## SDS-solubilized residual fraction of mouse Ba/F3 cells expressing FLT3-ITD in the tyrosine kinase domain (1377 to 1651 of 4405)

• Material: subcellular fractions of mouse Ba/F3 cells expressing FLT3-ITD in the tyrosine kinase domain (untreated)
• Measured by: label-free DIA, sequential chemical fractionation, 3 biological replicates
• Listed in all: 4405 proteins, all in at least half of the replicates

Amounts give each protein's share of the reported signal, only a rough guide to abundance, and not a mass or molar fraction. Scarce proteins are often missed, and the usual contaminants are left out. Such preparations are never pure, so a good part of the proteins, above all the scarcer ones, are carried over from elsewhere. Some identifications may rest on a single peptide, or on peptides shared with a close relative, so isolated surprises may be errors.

Strn (Striatin) [O55106]: 100 ppm, known location: cytoplasm and membrane; Chp1 (Calcineurin B homologous protein 1) [P61022]: 100 ppm, known location: nucleus and cytoplasm; Mecr (Enoyl-[acyl-carrier-protein] reductase, mitochondrial) [Q9DCS3]: 100 ppm, seen in 2 of 3, known location: mitochondrion; Ndufa7 (NADH dehydrogenase [ubiquinone] 1 alpha subcomplex subunit 7) [Q9Z1P6]: 100 ppm, known location: mitochondrion; Pak1ip1 (p21-activated protein kinase-interacting protein 1) [Q9DCE5]: 100 ppm, known location: nucleus and nucleolus; Isg20l2 (Interferon-stimulated 20 kDa exonuclease-like 2) [Q3U1G5]: 100 ppm, seen in 2 of 3, known location: nucleus and nucleolus; Nploc4 (Nuclear protein localization protein 4 homolog) [P60670]: 100 ppm, known location: cytoplasm and cytosol; Prr14l: 100 ppm, seen in 2 of 3; Fam107b (Protein FAM107B) [Q3TGF2]: 100 ppm; Pop1: 99 ppm; Pigk (GPI-anchor transamidase) [Q9CXY9]: 99 ppm, known location: endoplasmic reticulum; Srek1 (Splicing regulatory glutamine/lysine-rich protein 1) [Q8BZX4]: 99 ppm, seen in 2 of 3, known location: nucleus; Rbm19 (Probable RNA-binding protein 19) [Q8R3C6]: 99 ppm, known location: nucleus and nucleolus; Fkbp15 (FK506-binding protein 15) [Q6P9Q6]: 99 ppm, known location: cytoplasm and cell projection; Dido1 (Death-inducer obliterator 1) [Q8C9B9]: 99 ppm, known location: cytoplasm and nucleus; Man2b1 (Lysosomal alpha-mannosidase) [O09159]: 99 ppm, known location: lysosome; Idh3b: 99 ppm; Iws1 (Protein IWS1 homolog) [Q8C1D8]: 99 ppm, known location: nucleus; Rpa2 (Replication protein A 32 kDa subunit) [Q62193]: 99 ppm, known location: nucleus and pml body; Oxct1 (Succinyl-CoA:3-ketoacid coenzyme A transferase 1, mitochondrial) [Q9D0K2]: 99 ppm, known location: mitochondrion; Sep-11: 99 ppm.
Cotl1 (Coactosin-like protein) [Q9CQI6]: 99 ppm, known location: cytoplasm and cytoskeleton; Wipf1 (WAS/WASL-interacting protein family member 1) [Q8K1I7]: 99 ppm, seen in 2 of 3, known location: cytoplasmic vesicle and cytoplasm; Coro1c (Coronin-1C) [Q9WUM4]: 99 ppm, seen in 2 of 3, known location: cell membrane and cell projection; Nop14 (Nucleolar protein 14) [Q8R3N1]: 99 ppm, known location: nucleus and nucleolus; Csde1 (Cold shock domain-containing protein E1) [Q91W50]: 99 ppm, known location: cytoplasm and stress granule; Dad1 (Dolichyl-diphosphooligosaccharide--protein glycosyltransferase subunit DAD1) [P61804]: 99 ppm, known location: endoplasmic reticulum; Dut (Deoxyuridine 5'-triphosphate nucleotidohydrolase) [Q9CQ43]: 99 ppm, known location: nucleus; Tfip11 (Tuftelin-interacting protein 11) [Q9ERA6]: 98 ppm, known location: cytoplasm and nucleus; Inppl1 (Phosphatidylinositol 3,4,5-trisphosphate 5-phosphatase 2) [Q6P549]: 98 ppm, known location: cytoplasm and cytosol; Suclg2 (Succinate--CoA ligase [GDP-forming] subunit beta, mitochondrial) [Q9Z2I8]: 98 ppm, known location: mitochondrion; Abcb7 (Iron-sulfur clusters transporter ABCB7, mitochondrial) [Q61102]: 98 ppm, known location: mitochondrion; Pfkl (ATP-dependent 6-phosphofructokinase, liver type) [P12382]: 98 ppm, known location: cytoplasm; Ythdf2 (YTH domain-containing family protein 2) [Q91YT7]: 98 ppm, known location: cytoplasm and cytosol; Chaf1a (Chromatin assembly factor 1 subunit A) [Q9QWF0]: 98 ppm, seen in 2 of 3, known location: nucleus; Lemd2 (LEM domain-containing protein 2) [Q6DVA0]: 97 ppm, known location: nucleus and cytoplasm; Cdc42 (Cell division control protein 42 homolog) [P60766]: 97 ppm, known location: cell membrane and midbody; Acsl5 (Long-chain-fatty-acid--CoA ligase 5) [Q8JZR0]: 97 ppm, known location: mitochondrion and endoplasmic reticulum; Psma7 (Proteasome subunit alpha type-7) [Q9Z2U0]: 97 ppm, known location: cytoplasm and nucleus; 2010005H15Rik: 97 ppm; Grk2 (Beta-adrenergic receptor kinase 1) [Q99MK8]: 97 ppm, seen in 2 of 3, known location: cytoplasm and cell membrane; Sri (Sorcin) [Q6P069]: 97 ppm, known location: cytoplasm and sarcoplasmic reticulum membrane.
Golph3l (Golgi phosphoprotein 3-like) [Q8R088]: 97 ppm, known location: Golgi; Xpo1 (Exportin-1) [Q6P5F9]: 96 ppm, known location: cytoplasm and nucleus; Poglut1 (Protein O-glucosyltransferase 1) [Q8BYB9]: 96 ppm, known location: endoplasmic reticulum; Ttn (Titin) [A2ASS6]: 96 ppm, seen in 2 of 3, known location: cytoplasm and nucleus; Gnl3l (Guanine nucleotide-binding protein-like 3-like protein) [Q6PGG6]: 96 ppm, known location: nucleus and nucleolus; Phc2 (Polyhomeotic-like protein 2) [Q9QWH1]: 96 ppm, known location: nucleus; Cdc40 (Pre-mRNA-processing factor 17) [Q9DC48]: 95 ppm, known location: nucleus; Mtap (S-methyl-5'-thioadenosine phosphorylase) [Q9CQ65]: 95 ppm, known location: cytoplasm and nucleus; Zc3h14 (Zinc finger CCCH domain-containing protein 14) [Q8BJ05]: 95 ppm, known location: nucleus; Mat2a (S-adenosylmethionine synthase isoform type-2) [Q3THS6]: 95 ppm; Mta3 (Metastasis-associated protein MTA3) [Q924K8]: 95 ppm, known location: nucleus and cytoplasm; Csrp1 (Cysteine and glycine-rich protein 1) [P97315]: 95 ppm, seen in 2 of 3, known location: nucleus; Micos13 (MICOS complex subunit MIC13) [Q8R404]: 95 ppm, known location: mitochondrion; Eif3l (Eukaryotic translation initiation factor 3 subunit L) [Q8QZY1]: 95 ppm, known location: cytoplasm; B4galnt1 (Beta-1,4 N-acetylgalactosaminyltransferase 1) [Q09200]: 95 ppm, known location: Golgi; Znf148 (Zinc finger protein 148) [Q61624]: 95 ppm, known location: nucleus; Chmp4b (Charged multivesicular body protein 4b) [Q9D8B3]: 95 ppm, known location: cytoplasm and cytosol; Dock8 (Dedicator of cytokinesis protein 8) [Q8C147]: 95 ppm, known location: cytoplasm and cell membrane; Smpd4 (Sphingomyelin phosphodiesterase 4) [Q6ZPR5]: 95 ppm, known location: endoplasmic reticulum and Golgi; Nutf2 (Nuclear transport factor 2) [P61971]: 94 ppm, known location: cytoplasm and cytosol; Ddx51 (ATP-dependent RNA helicase DDX51) [Q6P9R1]: 94 ppm, known location: nucleus and nucleolus.
Grb2 (Growth factor receptor-bound protein 2) [Q60631]: 94 ppm, known location: nucleus and cytoplasm; Lyrm4 (LYR motif-containing protein 4) [Q8K215]: 94 ppm, known location: mitochondrion and nucleus; Thoc2 (THO complex subunit 2) [B1AZI6]: 94 ppm, known location: nucleus and cytoplasm; Ptpmt1 (Phosphatidylglycerophosphatase and protein-tyrosine phosphatase 1) [Q66GT5]: 94 ppm, known location: mitochondrion; Pkp1 (Plakophilin-1) [P97350]: 94 ppm, seen in 2 of 3, known location: nucleus and cytoplasm; Wdhd1 (WD repeat and HMG-box DNA-binding protein 1) [P59328]: 94 ppm, known location: nucleus and nucleoplasm; Rdh11 (Retinol dehydrogenase 11) [Q9QYF1]: 93 ppm, known location: endoplasmic reticulum; Exosc10 (Exosome complex component 10) [P56960]: 93 ppm, known location: cytoplasm and nucleus; Cad (Multifunctional protein CAD) [B2RQC6]: 93 ppm, known location: cytoplasm and nucleus; Cast (Calpastatin) [P51125]: 93 ppm; Cnot2 (CCR4-NOT transcription complex subunit 2) [Q8C5L3]: 93 ppm, known location: cytoplasm and nucleus; Kat7 (Histone acetyltransferase KAT7) [Q5SVQ0]: 93 ppm, known location: nucleus and chromosome; Actn4 (Alpha-actinin-4) [P57780]: 93 ppm, known location: nucleus and cytoplasm; Suclg1 (Succinate--CoA ligase [ADP/GDP-forming] subunit alpha, mitochondrial) [Q9WUM5]: 93 ppm, known location: mitochondrion; Ccar2 (Cell cycle and apoptosis regulator protein 2) [Q8VDP4]: 93 ppm, known location: nucleus and cytoplasm; Me2 (NAD-dependent malic enzyme, mitochondrial) [Q99KE1]: 93 ppm, known location: mitochondrion; Brd4 (Bromodomain-containing protein 4) [Q9ESU6]: 93 ppm, known location: nucleus and chromosome; Prpf4b: 92 ppm, seen in 2 of 3; Adgrg1 (Adhesion G-protein coupled receptor G1) [Q8K209]: 92 ppm, known location: cell membrane and secreted; Ran (GTP-binding nuclear protein Ran) [P62827]: 92 ppm, known location: nucleus and cytoplasm; Rab27a (Ras-related protein Rab-27A) [Q9ERI2]: 92 ppm, known location: membrane and melanosome.
Ctr9 (RNA polymerase-associated protein CTR9 homolog) [Q62018]: 92 ppm, known location: nucleus; Tm9sf3 (Transmembrane 9 superfamily member 3) [Q9ET30]: 92 ppm, known location: membrane; Mgat2 (Alpha-1,6-mannosyl-glycoprotein 2-beta-N-acetylglucosaminyltransferase) [Q921V5]: 92 ppm, known location: Golgi; Ddx41 (Probable ATP-dependent RNA helicase DDX41) [Q91VN6]: 92 ppm, known location: nucleus and cytoplasm; Sptlc1 (Serine palmitoyltransferase 1) [O35704]: 92 ppm, known location: endoplasmic reticulum; Smarcd1 (SWI/SNF-related matrix-associated actin-dependent regulator of chromatin subfamily D member 1) [Q61466]: 92 ppm, known location: nucleus; Dap3 (Small ribosomal subunit protein mS29) [Q9ER88]: 92 ppm, known location: mitochondrion; Emilin2 (EMILIN-2) [Q8K482]: 91 ppm, known location: secreted and extracellular space; Cenpf: 91 ppm; Actbl2 (Beta-actin-like protein 2) [Q8BFZ3]: 91 ppm, known location: cytoplasm and cytoskeleton; Hccs (Holocytochrome c-type synthase) [P53702]: 91 ppm, known location: mitochondrion and membrane; Yy1 (Transcriptional repressor protein YY1) [Q00899]: 91 ppm, known location: nucleus and cytoplasm; Ncapd2 (Condensin complex subunit 1) [Q8K2Z4]: 91 ppm, known location: nucleus and cytoplasm; Kcnn4 (Intermediate conductance calcium-activated potassium channel protein 4) [O89109]: 91 ppm, seen in 2 of 3, known location: cell membrane and cell projection; Limd1 (LIM domain-containing protein 1) [Q9QXD8]: 91 ppm, known location: cytoplasm and nucleus; Snrnp27 (U4/U6.U5 small nuclear ribonucleoprotein 27 kDa protein) [Q8K194]: 91 ppm, seen in 2 of 3, known location: nucleus; Copb2 (Coatomer subunit beta') [O55029]: 91 ppm, known location: cytoplasm and cytosol; Nkrf (NF-kappa-B-repressing factor) [Q8BY02]: 91 ppm, known location: nucleus and nucleolus; Tmx3 (Protein disulfide-isomerase TMX3) [Q8BXZ1]: 91 ppm, known location: endoplasmic reticulum; Cux1: 91 ppm; Rab8a (Ras-related protein Rab-8A) [P55258]: 91 ppm, known location: cell membrane and Golgi.
Bms1: 90 ppm; Tmem214 (Transmembrane protein 214) [Q8BM55]: 90 ppm, known location: endoplasmic reticulum; Pabpn1 (Polyadenylate-binding protein 2) [Q8CCS6]: 90 ppm, seen in 2 of 3, known location: cytoplasm and nucleus; Cd47 (Leukocyte surface antigen CD47) [Q61735]: 90 ppm, known location: cell membrane; Orc4 (Origin recognition complex subunit 4) [O88708]: 90 ppm, known location: nucleus; Ptpa (Serine/threonine-protein phosphatase 2A activator) [P58389]: 90 ppm, known location: cytoplasm and nucleus; Tmed7: 90 ppm; Hnrnpll (Heterogeneous nuclear ribonucleoprotein L-like) [Q921F4]: 90 ppm, seen in 2 of 3; Ufl1 (E3 UFM1-protein ligase 1) [Q8CCJ3]: 90 ppm, known location: endoplasmic reticulum and cytoplasm; Mecp2 (Methyl-CpG-binding protein 2) [Q9Z2D6]: 90 ppm, known location: nucleus; Zc3h4 (Zinc finger CCCH domain-containing protein 4) [Q6ZPZ3]: 90 ppm, known location: chromosome; Champ1 (Chromosome alignment-maintaining phosphoprotein 1) [Q8K327]: 90 ppm, known location: nucleus and chromosome; Spin1 (Spindlin-1) [Q61142]: 90 ppm, known location: nucleus and cytoplasm; Pold1 (DNA polymerase delta catalytic subunit) [P52431]: 90 ppm, known location: nucleus; Supv3l1 (ATP-dependent RNA helicase SUPV3L1, mitochondrial) [Q80YD1]: 89 ppm, known location: nucleus and mitochondrion; Trpv4 (Transient receptor potential cation channel subfamily V member 4) [Q9EPK8]: 89 ppm, known location: cell membrane and apical cell membrane; 2310022A10Rik: 89 ppm; Lamp2 (Lysosome-associated membrane glycoprotein 2) [P17047]: 89 ppm, known location: lysosome and endosome membrane; Coa3 (Cytochrome c oxidase assembly factor 3 homolog, mitochondrial) [Q9D2R6]: 89 ppm, known location: mitochondrion; Rab44 (Ras-related protein Rab-44) [Q8CB87]: 89 ppm, known location: cell membrane; Man1a2 (Mannosyl-oligosaccharide 1,2-alpha-mannosidase IB) [P39098]: 89 ppm, known location: Golgi.
Rad50 (DNA repair protein RAD50) [P70388]: 89 ppm, known location: nucleus and chromosome; Tp53bp1 (TP53-binding protein 1) [P70399]: 89 ppm, seen in 2 of 3, known location: nucleus and chromosome; Micu2 (Calcium uptake protein 2, mitochondrial) [Q8CD10]: 89 ppm, known location: mitochondrion; Mob4 (MOB-like protein phocein) [Q6PEB6]: 89 ppm, known location: cytoplasm and perinuclear region; Racgap1 (Rac GTPase-activating protein 1) [Q9WVM1]: 89 ppm, known location: nucleus and cytoplasm; Lamtor1 (Ragulator complex protein LAMTOR1) [Q9CQ22]: 88 ppm, known location: lysosome and late endosome membrane; Morf4l2 (Mortality factor 4-like protein 2) [Q9R0Q4]: 88 ppm, known location: nucleus; Myl12a: 88 ppm; Polr2j (DNA-directed RNA polymerase II subunit RPB11) [O08740]: 88 ppm, known location: nucleus; Fam111a (Serine protease FAM111A) [Q9D2L9]: 88 ppm, known location: nucleus and chromosome; Sod2 (Superoxide dismutase [Mn], mitochondrial) [P09671]: 88 ppm, known location: mitochondrion; Gnb1 (Guanine nucleotide-binding protein G(I)/G(S)/G(T) subunit beta-1) [P62874]: 88 ppm; Rab2a (Ras-related protein Rab-2A) [P53994]: 88 ppm, known location: endoplasmic reticulum and melanosome; Suz12 (Polycomb protein Suz12) [Q80U70]: 88 ppm, known location: nucleus and chromosome; Abracl (Costars family protein ABRACL) [Q4KML4]: 88 ppm; Ap3s1 (AP-3 complex subunit sigma-1) [Q9DCR2]: 88 ppm, known location: Golgi and cytoplasmic vesicle membrane; Ncln (BOS complex subunit NCLN) [Q8VCM8]: 88 ppm, known location: endoplasmic reticulum; Lrmp: 88 ppm; Prkar2b (cAMP-dependent protein kinase type II-beta regulatory subunit) [P31324]: 87 ppm, known location: cytoplasm and cell membrane; Slc25a12 (Electrogenic aspartate/glutamate antiporter SLC25A12, mitochondrial) [Q8BH59]: 87 ppm, known location: mitochondrion; Ddx10 (Probable ATP-dependent RNA helicase DDX10) [Q80Y44]: 87 ppm, known location: cytoplasm and nucleus.
Snx3 (Sorting nexin-3) [O70492]: 87 ppm, known location: early endosome and cytoplasmic vesicle; Get4 (Golgi to ER traffic protein 4 homolog) [Q9D1H7]: 87 ppm, known location: cytoplasm and cytosol; Arhgef2 (Rho guanine nucleotide exchange factor 2) [Q60875]: 87 ppm, known location: cytoplasm and cytoskeleton; Rabl3 (Rab-like protein 3) [Q9D4V7]: 87 ppm; Atp2a3 (Sarcoplasmic/endoplasmic reticulum calcium ATPase 3) [Q64518]: 87 ppm, known location: endoplasmic reticulum and sarcoplasmic reticulum membrane; Leo1 (RNA polymerase-associated protein LEO1) [Q5XJE5]: 87 ppm, known location: nucleus; Snap23 (Synaptosomal-associated protein 23) [O09044]: 87 ppm, known location: cell membrane and synapse; Tmem160 (Transmembrane protein 160) [Q9D938]: 87 ppm, known location: mitochondrion; Casp3 (Caspase-3) [P70677]: 87 ppm, known location: cytoplasm; Elmo1 (Engulfment and cell motility protein 1) [Q8BPU7]: 87 ppm, known location: cytoplasm and cell membrane; Cnot1 (CCR4-NOT transcription complex subunit 1) [Q6ZQ08]: 86 ppm, known location: cytoplasm and p-body; Nkap (NF-kappa-B-activating protein) [Q9D0F4]: 86 ppm, seen in 2 of 3, known location: nucleus; Esd (S-formylglutathione hydrolase) [Q9R0P3]: 86 ppm, known location: cytoplasm and cytoplasmic vesicle; Rpf1 (Ribosome production factor 1) [Q7TND5]: 86 ppm, known location: nucleus and nucleolus; Nsmce2 (E3 SUMO-protein ligase NSE2) [Q91VT1]: 86 ppm, known location: nucleus and chromosome; Umps (Uridine 5'-monophosphate synthase) [P13439]: 85 ppm; Psme3 (Proteasome activator complex subunit 3) [P61290]: 85 ppm, known location: nucleus and cytoplasm; Rpp30 (Ribonuclease P protein subunit p30) [O88796]: 85 ppm, known location: nucleus and nucleolus; Fxr1 (RNA-binding protein FXR1) [Q61584]: 85 ppm, known location: cytoplasm and cytoplasmic ribonucleoprotein granule; Edc3 (Enhancer of mRNA-decapping protein 3) [Q8K2D3]: 85 ppm, known location: cytoplasm and p-body; Arhgap17 (Rho GTPase-activating protein 17) [Q3UIA2]: 85 ppm, known location: membrane and cytoplasm.
Prrc2a (Protein PRRC2A) [Q7TSC1]: 85 ppm, known location: cytoplasm and nucleus; Gars: 85 ppm; Bcap29 (B-cell receptor-associated protein 29) [Q61334]: 85 ppm, known location: endoplasmic reticulum; Dnajc3 (DnaJ homolog subfamily C member 3) [Q91YW3]: 85 ppm, known location: endoplasmic reticulum; Mrps6 (Small ribosomal subunit protein bS6m) [P58064]: 84 ppm, known location: mitochondrion; Gtpbp1 (GTP-binding protein 1) [O08582]: 84 ppm, seen in 2 of 3, known location: cytoplasm; Gart (Trifunctional purine biosynthetic protein adenosine-3) [Q64737]: 84 ppm; Pmpcb (Mitochondrial-processing peptidase subunit beta) [Q9CXT8]: 84 ppm, known location: mitochondrion; Pclaf (PCNA-associated factor) [Q9CQX4]: 84 ppm, known location: nucleus and cytoplasm; Elob (Elongin-B) [P62869]: 84 ppm, known location: nucleus; Angpt1 (Angiopoietin-1) [O08538]: 84 ppm, known location: secreted; Cpne2 (Copine-2) [P59108]: 84 ppm, known location: cytoplasm and nucleus; Pdha1 (Pyruvate dehydrogenase E1 component subunit alpha, somatic form, mitochondrial) [P35486]: 84 ppm, known location: mitochondrion; Ap2m1 (AP-2 complex subunit mu) [P84091]: 84 ppm, known location: cell membrane and membrane; Akr1b1 (Aldo-keto reductase family 1 member B1) [P45376]: 84 ppm, known location: cytoplasm; Nfil3 (Nuclear factor interleukin-3-regulated protein) [O08750]: 84 ppm, known location: nucleus; Phf3: 84 ppm; Lasp1 (LIM and SH3 domain protein 1) [Q61792]: 84 ppm, known location: cytoplasm and cell cortex; Gtf3c3: 83 ppm; Lonp1 (Lon protease homolog, mitochondrial) [Q8CGK3]: 83 ppm, known location: mitochondrion; Sacm1l (Phosphatidylinositol-3-phosphatase SAC1) [Q9EP69]: 83 ppm, known location: endoplasmic reticulum and Golgi.
Ccdc137 (Coiled-coil domain-containing protein 137) [Q8R0K4]: 83 ppm, known location: chromosome; Clpx (ATP-dependent clpX-like chaperone, mitochondrial) [Q9JHS4]: 83 ppm, known location: mitochondrion; Pdap1 (28 kDa heat- and acid-stable phosphoprotein) [Q3UHX2]: 83 ppm; Vamp8 (Vesicle-associated membrane protein 8) [O70404]: 83 ppm, known location: lysosome and late endosome membrane; Lsg1 (Large subunit GTPase 1 homolog) [Q3UM18]: 83 ppm, known location: cytoplasm and endoplasmic reticulum; Prep (Prolyl endopeptidase) [Q9QUR6]: 83 ppm, known location: cytoplasm; Man2a1 (Alpha-mannosidase 2) [P27046]: 83 ppm, known location: Golgi; Gspt1 (Eukaryotic peptide chain release factor GTP-binding subunit ERF3A) [Q8R050]: 83 ppm; Tma16 (Translation machinery-associated protein 16) [Q9CR02]: 83 ppm, known location: nucleus; Pdhb (Pyruvate dehydrogenase E1 component subunit beta, mitochondrial) [Q9D051]: 83 ppm, known location: mitochondrion; Jund (Transcription factor JunD) [P15066]: 82 ppm, known location: nucleus; Morf4l1 (Mortality factor 4-like protein 1) [P60762]: 82 ppm, known location: nucleus; Adnp (Activity-dependent neuroprotector homeobox protein) [Q9Z103]: 82 ppm, known location: nucleus and chromosome; Spryd4 (SPRY domain-containing protein 4) [Q91WK1]: 82 ppm, seen in 2 of 3; Ncor2 (Nuclear receptor corepressor 2) [Q9WU42]: 82 ppm, known location: nucleus; Irak3 (Interleukin-1 receptor-associated kinase 3) [Q8K4B2]: 82 ppm, known location: cytoplasm and nucleus; Timm22 (Mitochondrial import inner membrane translocase subunit Tim22) [Q9CQ85]: 82 ppm, known location: mitochondrion; Sap30bp (SAP30-binding protein) [Q02614]: 82 ppm, known location: nucleus; Pfdn6 (Prefoldin subunit 6) [Q03958]: 81 ppm; Tbrg4 (FAST kinase domain-containing protein 4) [Q91YM4]: 81 ppm, known location: mitochondrion; Rap1b (Ras-related protein Rap-1b) [Q99JI6]: 81 ppm, known location: cell membrane and cytoplasm.
Mrpl39 (Large ribosomal subunit protein mL39) [Q9JKF7]: 81 ppm, known location: mitochondrion; Rab5b (Ras-related protein Rab-5B) [P61021]: 81 ppm, known location: cell membrane and early endosome membrane; Drg1 (Developmentally-regulated GTP-binding protein 1) [P32233]: 81 ppm, known location: nucleus and cytoplasm; Ccdc154 (Coiled-coil domain-containing protein 154) [Q6RUT8]: 81 ppm, seen in 2 of 3, known location: early endosome; Alg3 (Dol-P-Man:Man(5)GlcNAc(2)-PP-Dol alpha-1,3-mannosyltransferase) [Q8K2A8]: 80 ppm, known location: endoplasmic reticulum; Wars: 80 ppm; Dynll1 (Dynein light chain 1, cytoplasmic) [P63168]: 80 ppm, seen in 2 of 3, known location: cytoplasm and cytoskeleton; Actr1a (Alpha-centractin) [P61164]: 80 ppm, known location: cytoplasm and cytoskeleton; Junb (Transcription factor JunB) [P09450]: 80 ppm, seen in 2 of 3, known location: nucleus; Fdxr (NADPH:adrenodoxin oxidoreductase, mitochondrial) [Q61578]: 80 ppm, seen in 2 of 3, known location: mitochondrion; Thoc5 (THO complex subunit 5 homolog) [Q8BKT7]: 80 ppm, known location: nucleus and cytoplasm; Rab11b (Ras-related protein Rab-11B) [P46638]: 80 ppm, known location: recycling endosome membrane and cytoplasmic vesicle; A430005L14Rik (RIKEN cDNA A430005L14 gene): 80 ppm; Cyb5r3 (NADH-cytochrome b5 reductase 3) [Q9DCN2]: 80 ppm, known location: endoplasmic reticulum and mitochondrion; Lrpprc (Leucine-rich PPR motif-containing protein, mitochondrial) [Q6PB66]: 80 ppm, known location: mitochondrion and nucleus; Dctn1 (Dynactin subunit 1) [O08788]: 80 ppm, known location: cytoplasm and cytoskeleton; Sec23b (Protein transport protein Sec23B) [Q9D662]: 80 ppm, known location: cytoplasmic vesicle and copii-coated vesicle membrane; Arhgef12 (Rho guanine nucleotide exchange factor 12) [Q8R4H2]: 80 ppm, seen in 2 of 3, known location: cytoplasm and membrane; Xpnpep3 (Xaa-Pro aminopeptidase 3) [B7ZMP1]: 79 ppm, known location: mitochondrion and cytoplasm; Glo1 (Lactoylglutathione lyase) [Q9CPU0]: 79 ppm; Ppp1cb (Serine/threonine-protein phosphatase PP1-beta catalytic subunit) [P62141]: 79 ppm, known location: cytoplasm and nucleus.
Ralb (Ras-related protein Ral-B) [Q9JIW9]: 79 ppm, known location: cell membrane and midbody; Pdcd5 (Programmed cell death protein 5) [P56812]: 79 ppm; Oxsr1 (Serine/threonine-protein kinase OSR1) [Q6P9R2]: 79 ppm, known location: cytoplasm; Nr2c2 (Nuclear receptor subfamily 2 group C member 2) [P49117]: 79 ppm, known location: nucleus; Ywhaq (14-3-3 protein theta) [P68254]: 79 ppm, known location: cytoplasm; Fgfr1op2 (FGFR1 oncogene partner 2 homolog) [Q9CRA9]: 79 ppm, known location: cytoplasm; Znf280c (Zinc finger protein 280C) [Q6P3Y5]: 79 ppm, known location: nucleus; Hk1 (Hexokinase-1) [P17710]: 79 ppm, known location: mitochondrion and cytoplasm; Esyt2 (Extended synaptotagmin-2) [Q3TZZ7]: 79 ppm, known location: cell membrane and endoplasmic reticulum; Ppil2 (RING-type E3 ubiquitin-protein ligase PPIL2) [Q9D787]: 79 ppm, known location: nucleus; Larp4b (La-related protein 4B) [Q6A0A2]: 79 ppm, known location: cytoplasm and cytosol; Gle1 (mRNA export factor GLE1) [Q8R322]: 79 ppm, known location: nucleus and cytoplasm; Mycbp (c-Myc-binding protein) [Q9EQS3]: 79 ppm, known location: cytoplasm and nucleus; Atxn10 (Ataxin-10) [P28658]: 79 ppm, known location: cytoplasm and perinuclear region; Cebpd (CCAAT/enhancer-binding protein delta) [Q00322]: 79 ppm, known location: nucleus; Dnajc10 (DnaJ homolog subfamily C member 10) [Q9DC23]: 78 ppm, known location: endoplasmic reticulum; Praf2 (PRA1 family protein 2) [Q9JIG8]: 78 ppm, known location: endosome membrane; Kif20a (Kinesin-like protein KIF20A) [P97329]: 78 ppm, known location: Golgi and cytoplasm; Pex14 (Peroxisomal membrane protein PEX14) [Q9R0A0]: 78 ppm, known location: peroxisome; Pom121 (Nuclear envelope pore membrane protein POM 121) [Q8K3Z9]: 78 ppm, known location: nucleus and nuclear pore complex; Taf4: 78 ppm, seen in 2 of 3.
Kdm5b (Lysine-specific demethylase 5B) [Q80Y84]: 78 ppm, known location: nucleus; Afg3l1 (Mitochondrial inner membrane m-AAA protease component AFG3L1) [Q920A7]: 78 ppm, known location: mitochondrion; Sar1a (Small COPII coat GTPase SAR1A) [P36536]: 78 ppm, known location: endoplasmic reticulum and Golgi; Nedd4 (E3 ubiquitin-protein ligase NEDD4) [P46935]: 78 ppm, known location: cytoplasm and nucleus; Psmd13 (26S proteasome non-ATPase regulatory subunit 13) [Q9WVJ2]: 78 ppm; Phf14 (PHD finger protein 14) [Q9D4H9]: 77 ppm, known location: nucleus and chromosome; Txnl1 (Thioredoxin-like protein 1) [Q8CDN6]: 77 ppm, known location: cytoplasm and nucleus; Csgalnact2 (Chondroitin sulfate N-acetylgalactosaminyltransferase 2) [Q8C1F4]: 77 ppm, known location: Golgi; Cdca7l (Cell division cycle-associated 7-like protein) [Q922M5]: 77 ppm, known location: cytoplasm and nucleus; Aprt (Adenine phosphoribosyltransferase) [P08030]: 77 ppm, seen in 2 of 3, known location: cytoplasm; Ncor1 (Nuclear receptor corepressor 1) [Q60974]: 77 ppm, known location: nucleus; FAM120A (Constitutive coactivator of PPAR-gamma-like protein 1) [Q6A0A9]: 77 ppm, known location: cytoplasm and cell membrane; Strn3 (Striatin-3) [Q9ERG2]: 77 ppm, known location: cytoplasm and membrane; Tmem126a (Transmembrane protein 126A) [Q9D8Y1]: 77 ppm, known location: mitochondrion; Eif3m (Eukaryotic translation initiation factor 3 subunit M) [Q99JX4]: 77 ppm, seen in 2 of 3, known location: cytoplasm; Galnt1 (Polypeptide N-acetylgalactosaminyltransferase 1) [O08912]: 77 ppm, known location: Golgi and secreted; Yars2 (Tyrosine--tRNA ligase, mitochondrial) [Q8BYL4]: 77 ppm, known location: mitochondrion; Acad9 (Complex I assembly factor ACAD9, mitochondrial) [Q8JZN5]: 77 ppm, known location: mitochondrion; Cwc27 (Spliceosome-associated protein CWC27 homolog) [Q3TKY6]: 77 ppm, seen in 2 of 3, known location: nucleus; Rcn1 (Reticulocalbin-1) [Q05186]: 76 ppm, known location: endoplasmic reticulum; Fam49b: 76 ppm.
Nipbl (Nipped-B-like protein) [Q6KCD5]: 76 ppm, known location: nucleus and chromosome; Myo1g (Unconventional myosin-Ig) [Q5SUA5]: 76 ppm, seen in 2 of 3, known location: cell membrane and cell projection.